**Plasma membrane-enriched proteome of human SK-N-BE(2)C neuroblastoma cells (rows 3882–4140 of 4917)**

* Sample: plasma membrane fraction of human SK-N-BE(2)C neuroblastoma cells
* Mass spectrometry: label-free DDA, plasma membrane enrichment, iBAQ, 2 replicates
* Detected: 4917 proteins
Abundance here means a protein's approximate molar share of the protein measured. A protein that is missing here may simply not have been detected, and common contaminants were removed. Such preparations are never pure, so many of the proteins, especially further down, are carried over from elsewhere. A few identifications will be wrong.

RBM25 (RNA-binding protein 25): 3 ppm; GALNT6 (Polypeptide N-acetylgalactosaminyltransferase 6): 3 ppm; OGT (UDP-N-acetylglucosamine--peptide N-acetylglucosaminyltransferase 110 kDa subunit): 3 ppm; EDC3 (Enhancer of mRNA-decapping protein 3): 3 ppm; SON (Protein SON): 3 ppm; ATP13A2 (Polyamine-transporting ATPase 13A2): 3 ppm; SSRP1 (FACT complex subunit SSRP1): 3 ppm; PCYT1A (Choline-phosphate cytidylyltransferase A): 3 ppm; NSUN5 (28S rRNA (cytosine-C(5))-methyltransferase): 3 ppm; BPNT1 (3'(2'),5'-bisphosphate nucleotidase 1): 3 ppm; HLA-E (HLA class I histocompatibility antigen, alpha chain E): 3 ppm; SNX8 (Sorting nexin-8): 3 ppm; NCK2 (Cytoplasmic protein NCK2): 3 ppm; BAIAP2L1 (BAR/IMD domain-containing adapter protein 2-like 1): 3 ppm.
ABCD1 (ATP-binding cassette sub-family D member 1): 3 ppm; NTRK1 (High affinity nerve growth factor receptor): 3 ppm; WDR26 (WD repeat-containing protein 26): 3 ppm; FLNC (Filamin-C): 3 ppm; HYCC1 (Hyccin): 3 ppm; ASAP1 (Arf-GAP with SH3 domain, ANK repeat and PH domain-containing protein 1): 3 ppm; ILK (Scaffold protein ILK): 3 ppm; FKTN (Ribitol-5-phosphate transferase FKTN): 3 ppm; ARHGEF7 (Rho guanine nucleotide exchange factor 7): 2.9 ppm; MANBA (Beta-mannosidase): 2.9 ppm; TJP2 (Tight junction protein 2): 2.9 ppm; CHRNB4 (Neuronal acetylcholine receptor subunit beta-4): 2.9 ppm; RPF2 (Ribosome production factor 2 homolog): 2.9 ppm; SMARCC2 (SWI/SNF complex subunit SMARCC2): 2.9 ppm.
TTF2 (Transcription termination factor 2): 2.9 ppm; TAB1 (TGF-beta-activated kinase 1 and MAP3K7-binding protein 1): 2.9 ppm; REXO4 (RNA exonuclease 4): 2.9 ppm; TNFRSF19 (Tumor necrosis factor receptor superfamily member 19): 2.9 ppm; DGKB (Diacylglycerol kinase beta): 2.9 ppm; HAUS6 (HAUS augmin-like complex subunit 6): 2.9 ppm; RIMS3 (Regulating synaptic membrane exocytosis protein 3): 2.9 ppm; DDX51 (ATP-dependent RNA helicase DDX51): 2.9 ppm; TMCC3 (Transmembrane and coiled-coil domain protein 3): 2.9 ppm; WDR46 (WD repeat-containing protein 46): 2.9 ppm; NOL9 (Polynucleotide 5'-hydroxyl-kinase NOL9): 2.9 ppm; MDN1 (Midasin): 2.9 ppm; KIF26A (Kinesin-like protein KIF26A): 2.9 ppm; CPT1C (Palmitoyl thioesterase CPT1C): 2.9 ppm.
SNX6 (Sorting nexin-6): 2.9 ppm; ECD (Protein ecdysoneless homolog): 2.9 ppm; ARL6IP4 (ADP-ribosylation factor-like protein 6-interacting protein 4): 2.9 ppm; PDXDC1 (Pyridoxal-dependent decarboxylase domain-containing protein 1): 2.9 ppm; GNPTG (N-acetylglucosamine-1-phosphotransferase subunit gamma): 2.9 ppm; METAP1 (Methionine aminopeptidase 1): 2.9 ppm; UBE2S (Ubiquitin-conjugating enzyme E2 S): 2.9 ppm; STON2 (Stonin-2): 2.9 ppm; LINGO1 (Leucine-rich repeat and immunoglobulin-like domain-containing nogo receptor-interacting protein 1): 2.9 ppm; PIK3R4 (Phosphoinositide 3-kinase regulatory subunit 4): 2.9 ppm; PDE12 (2',5'-phosphodiesterase 12): 2.9 ppm; DNM3 (Dynamin-3): 2.9 ppm; KCNN3 (Small conductance calcium-activated potassium channel protein 3): 2.9 ppm; MYLK (Myosin light chain kinase, smooth muscle): 2.9 ppm.
ERCC1 (DNA excision repair protein ERCC-1): 2.9 ppm; CALCRL (Calcitonin gene-related peptide type 1 receptor): 2.9 ppm; SNX16 (Sorting nexin-16): 2.9 ppm; SNX18 (Sorting nexin-18): 2.8 ppm; KRI1 (Protein KRI1 homolog): 2.8 ppm; TNIK (TRAF2 and NCK-interacting protein kinase): 2.8 ppm; GRIPAP1 (GRIP1-associated protein 1): 2.8 ppm; MON2 (Protein MON2 homolog): 2.8 ppm; METTL13 (eEF1A lysine and N-terminal methyltransferase): 2.8 ppm; TARBP2 (RISC-loading complex subunit TARBP2): 2.8 ppm; DCXR (L-xylulose reductase): 2.8 ppm; SMARCB1 (SWI/SNF-related matrix-associated actin-dependent regulator of chromatin subfamily B member 1): 2.8 ppm; TIAM1 (Rho guanine nucleotide exchange factor TIAM1): 2.8 ppm; SUGP2 (SURP and G-patch domain-containing protein 2): 2.8 ppm.
CGN (Cingulin): 2.8 ppm; RIOX2 (Ribosomal oxygenase 2): 2.8 ppm; OGA (Protein O-GlcNAcase): 2.8 ppm; PHF6 (PHD finger protein 6): 2.8 ppm; CSTF2 (Cleavage stimulation factor subunit 2): 2.8 ppm; FAM120A (Constitutive coactivator of PPAR-gamma-like protein 1): 2.8 ppm; FAM114A2 (Protein FAM114A2): 2.8 ppm; MAN2A2 (Alpha-mannosidase 2x): 2.8 ppm; HSPA14 (Heat shock 70 kDa protein 14): 2.8 ppm; C1GALT1 (Glycoprotein-N-acetylgalactosamine 3-beta-galactosyltransferase 1): 2.8 ppm; CRELD2 (Protein disulfide isomerase CRELD2): 2.8 ppm; CALHM2 (Calcium homeostasis modulator protein 2): 2.8 ppm; ARHGEF10 (Rho guanine nucleotide exchange factor 10): 2.8 ppm; TBC1D4 (TBC1 domain family member 4): 2.8 ppm.
MED4 (Mediator of RNA polymerase II transcription subunit 4): 2.8 ppm; TTC7B (Tetratricopeptide repeat protein 7B): 2.7 ppm; ENG (Endoglin): 2.7 ppm; NT5C (5'(3')-deoxyribonucleotidase, cytosolic type): 2.7 ppm; MAPK9 (Mitogen-activated protein kinase 9): 2.7 ppm; USP15 (Ubiquitin carboxyl-terminal hydrolase 15): 2.7 ppm; MPI (Mannose-6-phosphate isomerase): 2.7 ppm; PDE4DIP (Myomegalin): 2.7 ppm; CTBP1 (C-terminal-binding protein 1): 2.7 ppm; Q6ZSR9 (Uncharacterized protein FLJ45252): 2.7 ppm; TTC17 (Tetratricopeptide repeat protein 17): 2.7 ppm; CCND1 (G1/S-specific cyclin-D1): 2.7 ppm; CALCOCO2 (Calcium-binding and coiled-coil domain-containing protein 2): 2.7 ppm; PTPN12 (Tyrosine-protein phosphatase non-receptor type 12): 2.7 ppm.
CERT1 (Ceramide transfer protein): 2.7 ppm; NCOA7 (Nuclear receptor coactivator 7): 2.7 ppm; PDIA2 (Protein disulfide-isomerase A2): 2.7 ppm; SLMAP (Sarcolemmal membrane-associated protein): 2.7 ppm; MRRF (Ribosome-recycling factor, mitochondrial): 2.7 ppm; FUCA2 (Plasma alpha-L-fucosidase): 2.7 ppm; MINDY1 (Ubiquitin carboxyl-terminal hydrolase MINDY-1): 2.7 ppm; ABCA2 (ATP-binding cassette sub-family A member 2): 2.7 ppm; KCNB1 (Potassium voltage-gated channel subfamily B member 1): 2.7 ppm; ECT2 (Protein ECT2): 2.7 ppm; PAQR8 (Membrane progestin receptor beta): 2.7 ppm; AARS2 (Alanine--tRNA ligase, mitochondrial): 2.7 ppm; COG5 (Conserved oligomeric Golgi complex subunit 5): 2.7 ppm; INTS3 (Integrator complex subunit 3): 2.7 ppm.
PPP2R5A (Serine/threonine-protein phosphatase 2A 56 kDa regulatory subunit alpha isoform): 2.6 ppm; CD2AP (CD2-associated protein): 2.6 ppm; OMA1 (Metalloendopeptidase OMA1, mitochondrial): 2.6 ppm; GTF2H4 (General transcription factor IIH subunit 4): 2.6 ppm; CMTR1 (Cap-specific mRNA (nucleoside-2'-O-)-methyltransferase 1): 2.6 ppm; SRSF9 (Serine/arginine-rich splicing factor 9): 2.6 ppm; KDM1A (Lysine-specific histone demethylase 1A): 2.6 ppm; PIH1D1 (PIH1 domain-containing protein 1): 2.6 ppm; LGR4 (Leucine-rich repeat-containing G-protein coupled receptor 4): 2.6 ppm; SMAD2 (Mothers against decapentaplegic homolog 2): 2.6 ppm; XRCC1 (DNA repair protein XRCC1): 2.6 ppm; PDPK1/PDPK2P (3-phosphoinositide-dependent protein kinase 1): 2.6 ppm; GNL2 (Nucleolar GTP-binding protein 2): 2.6 ppm; LMTK2 (Serine/threonine-protein kinase LMTK2): 2.6 ppm.
EEF1AKMT4/EEF1AKMT4-ECE2 (EEF1A lysine methyltransferase 4): 2.6 ppm; SYF2 (Pre-mRNA-splicing factor SYF2): 2.6 ppm; GBE1 (1,4-alpha-glucan-branching enzyme): 2.6 ppm; PPIH (Peptidyl-prolyl cis-trans isomerase H): 2.6 ppm; LRP5 (Low-density lipoprotein receptor-related protein 5): 2.6 ppm; GMEB1 (Glucocorticoid modulatory element-binding protein 1): 2.6 ppm; PIGL (N-acetylglucosaminyl-phosphatidylinositol de-N-acetylase): 2.6 ppm; ROR1 (Inactive tyrosine-protein kinase transmembrane receptor ROR1): 2.6 ppm; MLST8 (Target of rapamycin complex subunit LST8): 2.6 ppm; ZDHHC18 (Palmitoyltransferase ZDHHC18): 2.6 ppm; CARS1 (Cysteine--tRNA ligase, cytoplasmic): 2.6 ppm; IDI1 (Isopentenyl-diphosphate Delta-isomerase 1): 2.6 ppm; SLC38A6 (Solute carrier family 38 member 6): 2.6 ppm; NFASC (Neurofascin): 2.6 ppm.
CERS1 (Ceramide synthase 1): 2.6 ppm; ACVR2A (Activin receptor type-2A): 2.6 ppm; SEC31A (Protein transport protein Sec31A): 2.6 ppm; GALNT11 (Polypeptide N-acetylgalactosaminyltransferase 11): 2.6 ppm; ENPP1 (Ectonucleotide pyrophosphatase/phosphodiesterase family member 1): 2.6 ppm; GPN1 (GPN-loop GTPase 1): 2.6 ppm; SCN9A (Sodium channel protein type 9 subunit alpha): 2.6 ppm; GIT2 (ARF GTPase-activating protein GIT2): 2.5 ppm; TLNRD1 (Talin rod domain-containing protein 1): 2.5 ppm; SMS (Spermine synthase): 2.5 ppm; GTF2E2 (Transcription initiation factor IIE subunit beta): 2.5 ppm; TMEM39B (Transmembrane protein 39B): 2.5 ppm; HEATR5A (HEAT repeat-containing protein 5A): 2.5 ppm; SNW1 (SNW domain-containing protein 1): 2.5 ppm.
RMDN2 (Regulator of microtubule dynamics protein 2): 2.5 ppm; WRNIP1 (ATPase WRNIP1): 2.5 ppm; SERPINB6 (Serpin B6): 2.5 ppm; TBCD (Tubulin-specific chaperone D): 2.5 ppm; PRKAB2 (5'-AMP-activated protein kinase subunit beta-2): 2.5 ppm; ZDHHC4 (Palmitoyltransferase ZDHHC4): 2.5 ppm; POLE (DNA polymerase epsilon catalytic subunit A): 2.5 ppm; GPX1 (Glutathione peroxidase 1): 2.5 ppm; DDX28 (Probable ATP-dependent RNA helicase DDX28): 2.5 ppm; VPS39 (Vam6/Vps39-like protein): 2.5 ppm; MGME1 (Mitochondrial genome maintenance exonuclease 1): 2.5 ppm; IRGQ (Immunity-related GTPase family Q protein): 2.5 ppm; DDX54 (ATP-dependent RNA helicase DDX54): 2.5 ppm; DAGLA (Diacylglycerol lipase-alpha): 2.5 ppm.
HSPA4L (Heat shock 70 kDa protein 4L): 2.4 ppm; AMFR (E3 ubiquitin-protein ligase AMFR): 2.4 ppm; KIF16B (Kinesin-like protein KIF16B): 2.4 ppm; GULP1 (PTB domain-containing engulfment adapter protein 1): 2.4 ppm; MCAT (Malonyl-CoA-acyl carrier protein transacylase, mitochondrial): 2.4 ppm; PRPF3 (U4/U6 small nuclear ribonucleoprotein Prp3): 2.4 ppm; EXOSC4 (Exosome complex component RRP41): 2.4 ppm; PICK1 (PRKCA-binding protein): 2.4 ppm; ACVR2B (Activin receptor type-2B): 2.4 ppm; SEC24D (Protein transport protein Sec24D): 2.4 ppm; XKR5 (XK-related protein 5): 2.4 ppm; MAPK8IP3 (C-Jun-amino-terminal kinase-interacting protein 3): 2.4 ppm; SRGAP1 (SLIT-ROBO Rho GTPase-activating protein 1): 2.4 ppm; DRG2 (Developmentally-regulated GTP-binding protein 2): 2.4 ppm.
BUD31 (Protein BUD31 homolog): 2.4 ppm; COIL (Coilin): 2.4 ppm; POLR1G (DNA-directed RNA polymerase I subunit RPA34): 2.4 ppm; AFG2B (ATPase family gene 2 protein homolog B): 2.4 ppm; DHPS (Deoxyhypusine synthase): 2.4 ppm; UBXN7 (UBX domain-containing protein 7): 2.4 ppm; NDST1 (Bifunctional heparan sulfate N-deacetylase/N-sulfotransferase 1): 2.4 ppm; ANLN (Anillin): 2.4 ppm; KIFAP3 (Kinesin-associated protein 3): 2.4 ppm; RPS6KA6 (Ribosomal protein S6 kinase alpha-6): 2.4 ppm; EXT1 (Exostosin-1): 2.4 ppm; TMEM62 (Transmembrane protein 62): 2.3 ppm; CDC73 (Parafibromin): 2.3 ppm; DENND11 (DENN domain-containing protein 11): 2.3 ppm.
TAX1BP1 (Tax1-binding protein 1): 2.3 ppm; ITGA4 (Integrin alpha-4): 2.3 ppm; GABRA1/GABRA2 (Gamma-aminobutyric acid receptor subunit alpha-1): 2.3 ppm; KLC2 (Kinesin light chain 2): 2.3 ppm; OGFOD1 (Prolyl 3-hydroxylase OGFOD1): 2.3 ppm; HTT (Huntingtin): 2.3 ppm; STRIP1 (Striatin-interacting protein 1): 2.3 ppm; BMS1 (Ribosome biogenesis protein BMS1 homolog): 2.3 ppm; TIA1 (Cytotoxic granule associated RNA binding protein TIA1): 2.3 ppm; B4GALT1 (Beta-1,4-galactosyltransferase 1): 2.3 ppm; GLCCI1 (Glucocorticoid-induced transcript 1 protein): 2.3 ppm; GINS3 (DNA replication complex GINS protein PSF3): 2.3 ppm; SYNM (Synemin): 2.3 ppm; RBM17 (Splicing factor 45): 2.3 ppm.
RECQL (ATP-dependent DNA helicase Q1): 2.3 ppm; ROBO1 (Roundabout homolog 1): 2.3 ppm; ISY1 (Pre-mRNA-splicing factor ISY1 homolog): 2.3 ppm; NAAA (N-acylethanolamine-hydrolyzing acid amidase): 2.3 ppm; ANAPC5 (Anaphase-promoting complex subunit 5): 2.3 ppm; SUCLG1 (Succinate--CoA ligase [ADP/GDP-forming] subunit alpha, mitochondrial): 2.3 ppm; TXLNA (Alpha-taxilin): 2.3 ppm; SLC16A2 (Monocarboxylate transporter 8): 2.3 ppm; PLCG1 (1-phosphatidylinositol 4,5-bisphosphate phosphodiesterase gamma-1): 2.2 ppm; PTCH1 (Protein patched homolog 1): 2.2 ppm; IGSF9B (Protein turtle homolog B): 2.2 ppm; TPX2 (Targeting protein for Xklp2): 2.2 ppm; PTPRA (Receptor-type tyrosine-protein phosphatase alpha): 2.2 ppm; ARRB1 (Beta-arrestin-1): 2.2 ppm.
SRGAP2 (SLIT-ROBO Rho GTPase-activating protein 2): 2.2 ppm; UBE4A (Ubiquitin conjugation factor E4 A): 2.2 ppm; ZC3H11A (Zinc finger CCCH domain-containing protein 11A): 2.2 ppm; USP19 (Ubiquitin carboxyl-terminal hydrolase 19): 2.2 ppm; OSGEP (tRNA N6-adenosine threonylcarbamoyltransferase): 2.2 ppm; TRIM67 (Tripartite motif-containing protein 67): 2.2 ppm; NHSL3 (NHS-like protein 3): 2.2 ppm; NCAN (Neurocan core protein): 2.2 ppm; PPEF1 (Serine/threonine-protein phosphatase with EF-hands 1): 2.2 ppm; DAB2IP (Disabled homolog 2-interacting protein): 2.2 ppm; DHTKD1 (2-oxoadipate dehydrogenase complex component E1): 2.2 ppm; COG1 (Conserved oligomeric Golgi complex subunit 1): 2.2 ppm; WBP11 (WW domain-binding protein 11): 2.2 ppm; TMEM201 (Transmembrane protein 201): 2.2 ppm.
MPRIP (Myosin phosphatase Rho-interacting protein): 2.2 ppm; USP13 (Ubiquitin carboxyl-terminal hydrolase 13): 2.2 ppm; KIF13B (Kinesin-like protein KIF13B): 2.1 ppm; MTMR1 (Phosphatidylinositol-3-phosphate phosphatase MTMR1): 2.1 ppm; ANKFY1 (Rabankyrin-5): 2.1 ppm; HGFAC (Hepatocyte growth factor activator serine protease): 2.1 ppm; UBE2O ((E3-independent) E2 ubiquitin-conjugating enzyme): 2.1 ppm; RBM22 (Pre-mRNA-splicing factor RBM22): 2.1 ppm; SPAG1 (Sperm-associated antigen 1): 2.1 ppm; TARBP1 (tRNA (guanosine(18)-2'-O)-methyltransferase TARBP1): 2.1 ppm; VPS35L (VPS35 endosomal protein-sorting factor-like): 2.1 ppm; SDAD1 (Protein SDA1 homolog): 2.1 ppm; HSDL2 (Hydroxysteroid dehydrogenase-like protein 2): 2.1 ppm; FZD6 (Frizzled-6): 2.1 ppm.
AACS (Acetoacetyl-CoA synthetase): 2.1 ppm; KIF2C (Kinesin-like protein KIF2C): 2.1 ppm; MRGBP (MRG/MORF4L-binding protein): 2.1 ppm; RRP8 (Ribosomal RNA-processing protein 8): 2.1 ppm; GFM2 (Ribosome-releasing factor 2, mitochondrial): 2.1 ppm; SLC25A36 (Solute carrier family 25 member 36): 2.1 ppm; VPS4B (Vacuolar protein sorting-associated protein 4B): 2.1 ppm.